Flavobacterium johnsoniae sucD (Succinate--CoA ligase) [A5FFV4]

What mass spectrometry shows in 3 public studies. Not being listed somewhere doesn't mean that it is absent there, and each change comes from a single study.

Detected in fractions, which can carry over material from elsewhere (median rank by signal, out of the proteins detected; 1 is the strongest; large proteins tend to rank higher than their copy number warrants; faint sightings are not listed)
• cultured cells, soluble fraction; rank 95 of 2400 (1 study)
• cultured cells, membranes; rank 240 of 1700 (2 studies, 190 to 300)
• cultured cells, outer membrane; rank 260 of 1800 (1 study)
• cultured cells, culture medium; rank 220 of 1200 (1 study)